## PDRP1 (Probable pyruvate, phosphate dikinase regulatory protein, chloroplastic), Oryza sativa

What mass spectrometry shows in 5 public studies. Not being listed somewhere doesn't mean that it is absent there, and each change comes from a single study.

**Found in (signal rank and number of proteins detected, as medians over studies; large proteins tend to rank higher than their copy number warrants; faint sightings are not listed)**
• leaf (Oryza sativa with Magnaporthe oryzae); rank 1100 of 1600 (1 study)
• leaf; rank 2300 of 4500 (4 studies, 900 to 5200)
• seed; rank 3800 of 6000 (1 study)